**PRPF39 (Pre-mRNA-processing factor 39), Homo sapiens (entries 1 to 199 of 398)**

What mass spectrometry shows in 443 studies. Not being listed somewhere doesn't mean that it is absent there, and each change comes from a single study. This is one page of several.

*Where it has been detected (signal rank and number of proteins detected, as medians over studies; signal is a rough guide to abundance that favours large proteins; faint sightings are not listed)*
* melanoma tumor	rank 640 of 2700 (1 study)
* KBM-7 cells	rank 1600 of 7500 (1 study)
* OCI-Ly1 cells	rank 1800 of 7900 (1 study)
* duodenum	rank 820 of 1500 (1 study)
* TEX cells	rank 2100 of 6800 (1 study)
* liver metastasis	rank 2200 of 7000 (1 study)
* GP2d cells	rank 2000 of 6200 (1 study)
* A549 cells (Homo sapiens with Influenza A virus)	rank 2400 of 8800 (2 studies, 1600 to 3300)
* NALM-6 cells	rank 2400 of 8100 (1 study)
* iPSC-derived neuronal cells	rank 2400 of 7600 (1 study)
* B cells	rank 1900 of 4900 (2 studies, 1900 to 2000)
* LS180 cells	rank 2900 of 11000 (1 study)
* GSC456 glioblastoma stem cells	rank 2400 of 7000 (1 study)
* medulloblastoma tumor	rank 2600 of 8300 (1 study)
* mammary epithelial and breast cancer cell lines	rank 1900 of 4300 (1 study)
* VCaP cells	rank 2500 of 7100 (1 study)
* hTERT RPE-1 cells	rank 2600 of 7800 (2 studies, 2600 to 2700)
* U1 cells (Homo sapiens with Human immunodeficiency virus 1)	rank 2400 of 6400 (1 study)
* HT-1080 cells	rank 2700 of 8200 (3 studies, 1100 to 3800)
* U-937 cells	rank 2400 of 6100 (4 studies, 2000 to 3400)
* skin tumor	rank 2500 of 6500 (1 study)
* cerebral organoids	rank 2600 of 7200 (4 studies, 2400 to 2700)
* SaOS-2 cells	rank 2300 of 5400 (2 studies, 2100 to 2500)
* NLF cells	rank 1900 of 3600 (1 study)
* SNU-C5 cells (Homo sapiens with Escherichia coli)	rank 3000 of 9100 (1 study)
* Kasumi-1 cells	rank 2100 of 4500 (3 studies, 1500 to 3100)
* iPSC-derived retinal pigment epithelium	rank 2800 of 7600 (1 study)
* NCI-H660 cells	rank 3200 of 9500 (1 study)
* SNU-C5 cells	rank 2900 of 8000 (1 study)
* patient-derived glioblastoma cells	rank 2100 of 4100 (1 study)
* HEK293T cells (Homo sapiens with Severe acute respiratory syndrome coronavirus 2)	rank 2400 of 5200 (1 study)
* germinal vesicle oocytes	rank 2600 of 6000 (1 study)
* OPM-2 cells	rank 3000 of 8100 (1 study)
* MEL202 R625G-DEG cells	rank 3000 of 7900 (1 study)
* prostate cancer cells	rank 3100 of 8400 (2 studies, 2100 to 4100)
* RKO cells	rank 2900 of 7100 (4 studies, 1900 to 3900)
* NCI-H1568 cells	rank 2900 of 7200 (1 study)
* Jurkat cells	rank 2900 of 7100 (10 studies, middle half 2200 to 3300)
* 1321N1 cells	rank 3500 of 11000 (1 study)
* COR-L24 cells	rank 3100 of 8500 (1 study)
* LP-1 cells	rank 3100 of 8100 (1 study)
* lentoid bodies	rank 3200 of 8700 (1 study)
* neural progenitor cells	rank 3000 of 7300 (3 studies, 1400 to 4200)
* medulloblastoma	rank 3100 of 7700 (2 studies, 2600 to 3500)
* WaGa cells (Homo sapiens with Merkel cell polyomavirus)	rank 2300 of 4200 (1 study)
* stem cell-derived cerebral organoids	rank 2600 of 5600 (1 study)
* iPSC-derived cardiac cells	rank 2900 of 6800 (1 study)
* HAP1 cells	rank 3000 of 7100 (10 studies, middle half 2500 to 3600)
* neural stem cells	rank 3200 of 8400 (2 studies, 3200 to 3300)
* prostate tumor orthograft (Homo sapiens with Mus musculus)	rank 2000 of 3100 (1 study)
* Flp-In 293 cells	rank 3100 of 7700 (1 study)
* embryonic stem cells	rank 3200 of 8100 (4 studies, 2700 to 4600)
* Merkel cell carcinoma xenograft tumor (Homo sapiens with Mus musculus)	rank 3700 of 11000 (1 study)
* T-ALL cells	rank 3100 of 7500 (1 study)
* colorectal cancer organoids	rank 2900 of 6400 (1 study)
* CD34+ hematopoietic stem/progenitor cells	rank 3000 of 7000 (1 study)
* MAST109 cells	rank 3400 of 8700 (1 study)
* Ramos cells	rank 3000 of 6600 (3 studies, 2900 to 3500)
* HEK293T cells	rank 2900 of 6400 (26 studies, middle half 2500 to 3700)
* MFM223 and MDA-MB-231 cells	rank 3000 of 6900 (1 study)
* cervical squamous cell carcinoma cells	rank 2900 of 6300 (1 study)
* PeTa cells	rank 2200 of 3700 (1 study)
* trophectoderm-like cells	rank 3400 of 8600 (1 study)
* 1BR3-hTERT cells	rank 3200 of 7400 (1 study)
* differentiated neural progenitor cells	rank 2900 of 5900 (1 study)
* iPSC-derived neural cells	rank 3400 of 8300 (1 study)
* K562 cells	rank 3000 of 6500 (18 studies, middle half 2500 to 3600)
* kidney tubular epithelial cells	rank 3600 of 9200 (1 study)
* cardiac organoids	rank 3100 of 6600 (1 study)
* urothelial cells	rank 3300 of 7500 (1 study)
* THP-1 macrophages (Homo sapiens with Vaccinia virus)	rank 3200 of 7200 (1 study)
* iPSC-derived neurons	rank 3200 of 6900 (5 studies, 1800 to 4200)
* memory T cells	rank 2800 of 5500 (1 study)
* DKFZ-BT66 cells	rank 2900 of 5700 (1 study)
* skeletal muscle fibers	rank 2200 of 3200 (1 study)
* A549-ACE2 cells (Homo sapiens with Severe acute respiratory syndrome coronavirus 2)	rank 2900 of 5700 (2 studies, 2500 to 3300)
* lymphoma cell lines	rank 3700 of 9100 (1 study)
* SK-MEL-28 cells	rank 4000 of 11000 (1 study)
* DLD-1 cells	rank 3600 of 8900 (3 studies, 3400 to 5100)
* THP-1 cells	rank 2900 of 5500 (12 studies, middle half 2400 to 3400)
* neurons	rank 2900 of 5800 (1 study)
* induced pluripotent stem cells	rank 3400 of 7800 (11 studies, middle half 3100 to 4000)
* MIA PaCa-2 cells	rank 3100 of 6500 (6 studies, 2300 to 3600)
* patient-derived tumoroids	rank 3200 of 6600 (1 study)
* KYSE-270 cells	rank 3500 of 8300 (1 study)
* A549-ACE2 cells	rank 2900 of 5700 (2 studies, 2600 to 3300)
* SET-2 cells	rank 3000 of 5900 (1 study)
* EOL-1 cells	rank 3000 of 5900 (1 study)
* GAMG cells	rank 3300 of 7000 (2 studies, 2700 to 3900)
* ovarian tumor	rank 3500 of 8100 (2 studies, 2300 to 4800)
* urothelial cells (Homo sapiens with BK polyomavirus)	rank 3400 of 7500 (1 study)
* iPSC-derived cardioids	rank 2700 of 4600 (1 study)
* 22Rv1 cells	rank 3200 of 6700 (3 studies, 3100 to 3800)
* SU.86.86 cells	rank 3500 of 7900 (1 study)
* THP-1 cells (Homo sapiens with Semliki Forest virus)	rank 2800 of 4900 (1 study)
* NCI-H929 cells	rank 3700 of 8500 (1 study)
* LNCaP AI cells	rank 3300 of 6700 (1 study)
* Hs 578T cells	rank 2900 of 5500 (1 study)
* LS1034 cells	rank 3500 of 7900 (1 study)
* NB4 cells	rank 2800 of 4900 (2 studies, 2100 to 3400)
* MM6 cells	rank 3100 of 5900 (1 study)
* UT-7 cells	rank 3100 of 5900 (1 study)
* mobilized peripheral blood CD34+ cells	rank 3600 of 8300 (1 study)
* ARPE-19 cells	rank 3600 of 8300 (1 study)
* double-positive cells	rank 3100 of 5800 (1 study)
* MCF-7 cells	rank 3400 of 7000 (14 studies, middle half 3100 to 4000)
* NB1 cells	rank 3700 of 8300 (2 studies, 2100 to 5300)
* blastocyst	rank 3100 of 5800 (1 study)
* OVCAR-8 cells	rank 3300 of 6600 (1 study)
* KM12L4a cells	rank 3100 of 5600 (1 study)
* midbrain organoids	rank 3200 of 6300 (1 study)
* MOLT-4 cells	rank 3200 of 6100 (1 study)
* induced neurons	rank 3600 of 7600 (3 studies, 3500 to 4200)
* MKL-1 cells (Homo sapiens with Merkel cell polyomavirus)	rank 2600 of 3900 (1 study)
* renal proximal tubular epithelial cells	rank 3600 of 7500 (1 study)
* LM2 cells	rank 3600 of 7400 (1 study)
* CD4+CCR6+ T cells	rank 2900 of 5000 (1 study)
* Mast97 cells	rank 3900 of 8700 (1 study)
* H441 cells	rank 3700 of 7700 (2 studies, 3300 to 4000)
* HLE-B3 cells	rank 2800 of 4600 (1 study)
* renal proximal tubular epithelial cells (Homo sapiens with BK polyomavirus)	rank 3600 of 7500 (1 study)
* KG-1a cells	rank 3200 of 6000 (1 study)
* MCF7 and T47D cells	rank 3600 of 7400 (1 study)
* osteosarcoma cells	rank 3500 of 7100 (1 study)
* MDA-MB-468 cells	rank 3900 of 8800 (2 studies, 3700 to 4200)
* TT cells	rank 3800 of 8100 (1 study)
* leukemic stem/progenitor cells	rank 3700 of 7800 (1 study)
* embryoid bodies	rank 3600 of 7200 (1 study)
* iPSC-derived myoblasts	rank 3200 of 5700 (1 study)
* cancer cell lines	rank 3500 of 6900 (2 studies, 3100 to 4000)
* SUM159PT cells	rank 3500 of 6800 (2 studies, 3100 to 3900)
* iPSC-derived midbrain progenitor cells	rank 3500 of 6700 (1 study)
* SW480 cells	rank 3700 of 7400 (6 studies, 2600 to 4500)
* colon cancer cells	rank 3300 of 6100 (1 study)
* HEL92.1.7 cells	rank 3300 of 5800 (1 study)
* peripheral blood leukemia cells	rank 3200 of 5700 (2 studies, 2800 to 3600)
* LX-2 cells	rank 3700 of 7300 (2 studies, 3400 to 3900)
* ML-2 cells	rank 3300 of 5800 (1 study)
* vertebra bone marrow	rank 3200 of 5400 (1 study)
* naive T cells	rank 3200 of 5400 (1 study)
* metastatic pancreatic ductal adenocarcinoma tumor	rank 3600 of 7000 (1 study)
* KCNR cells	rank 4000 of 8700 (1 study)
* MM.1S cells	rank 3600 of 6900 (4 studies, 3200 to 3900)
* peripheral blood leukocytes	rank 2800 of 4100 (1 study)
* JJN-3 cells	rank 4000 of 8400 (1 study)
* pelvis	rank 3200 of 5400 (1 study)
* RC-K8 cells	rank 3800 of 7800 (1 study)
* pancreatic cancer cells	rank 3600 of 7000 (2 studies, 3300 to 4000)
* JeKo-1 cells	rank 3200 of 5500 (1 study)
* A2780 cells	rank 3800 of 7600 (2 studies, 3600 to 4000)
* BLM cells	rank 3800 of 7700 (1 study)
* kidney organoids	rank 2900 of 4200 (1 study)
* HCT116 cells	rank 3600 of 6700 (17 studies, middle half 3200 to 3800)
* HFFF-TERT fibroblasts (Homo sapiens with human cytomegalovirus)	rank 3800 of 7300 (1 study)
* HepAD38 cells	rank 2900 of 4400 (1 study)
* HaCaT cells	rank 4000 of 8400 (3 studies, 2300 to 5400)
* dermal microvascular endothelial cells	rank 3600 of 6700 (2 studies, 3000 to 4300)
* PL-21 cells	rank 3400 of 5700 (1 study)
* HEK293 cells	rank 3800 of 7200 (20 studies, middle half 3100 to 4200)
* T2 cells	rank 3000 of 4700 (1 study)
* BT-549 cells	rank 3800 of 7200 (2 studies, 3100 to 4400)
* MOLM-13 cells	rank 3400 of 5800 (3 studies, 2600 to 5100)
* QBI-293 cells	rank 3700 of 7000 (1 study)
* hESC-derived organoids	rank 3800 of 7200 (1 study)
* iPSC-derived cardiomyocyte differentiation culture	rank 2900 of 4400 (1 study)
* Mono-Mac-6 cells	rank 3400 of 6000 (1 study)
* SW1463 cells	rank 4100 of 8600 (1 study)
* SW620 cells	rank 3800 of 7300 (2 studies, 3600 to 4000)
* A549-hACE2 cells (Homo sapiens with Severe acute respiratory syndrome coronavirus 2)	rank 3700 of 6700 (1 study)
* RS4;11 cells	rank 3400 of 5800 (1 study)
* DAOY cells	rank 3500 of 5900 (2 studies, 3300 to 3600)
* PANC-1 cells	rank 4000 of 7800 (3 studies, 3900 to 4800)
* cortical organoids	rank 3300 of 5500 (2 studies, 3100 to 3600)
* BE(2)-C cells	rank 3900 of 7400 (1 study)
* BT-20 cells	rank 4100 of 8100 (1 study)
* brain microvascular endothelial cells	rank 3600 of 6300 (2 studies, 3400 to 3800)
* MEG-01 cells	rank 3900 of 7400 (1 study)
* iPSC-derived astrocytes (Homo sapiens with JC polyomavirus)	rank 3900 of 7600 (1 study)
* A549-hACE2 cells	rank 3700 of 6700 (1 study)
* iPSC-derived cardiomyocytes	rank 4300 of 8800 (2 studies, 4000 to 4500)
* SIG-M5 cells	rank 3500 of 5800 (1 study)
* OCI-AML3 cells	rank 3500 of 6000 (1 study)
* giant cell tumor of bone cells	rank 3800 of 7000 (1 study)
* HL-60 cells	rank 3400 of 5500 (2 studies, 3300 to 3500)
* EA.hy926 cells	rank 4100 of 7900 (2 studies, 2800 to 5300)
* T47D cells	rank 3700 of 6400 (2 studies, 3400 to 3900)
* cancer-associated fibroblasts	rank 3800 of 6700 (2 studies, 3300 to 4200)
* ME-1 cells	rank 3500 of 5800 (1 study)
* BT-474 cells	rank 4100 of 8000 (2 studies, 3500 to 4800)
* monocyte-derived macrophages	rank 3700 of 6300 (2 studies, 3600 to 3700)
* KG-1 cells	rank 3600 of 6000 (1 study)
* iPS cells	rank 3900 of 7100 (2 studies, 2900 to 5000)
* pluripotent stem cells	rank 3500 of 5600 (1 study)
* AMO-1 cells	rank 3400 of 5300 (1 study)
* SKM-1 cells	rank 3600 of 6000 (1 study)
* SH-SY5Y cells	rank 4300 of 8400 (9 studies, middle half 4100 to 5200)
* peripheral blood mononuclear cells	rank 3700 of 6100 (4 studies, 2600 to 4100)
* OV81.2 cells	rank 4000 of 7200 (1 study)
* liver	rank 3900 of 7000 (3 studies, 3300 to 4400)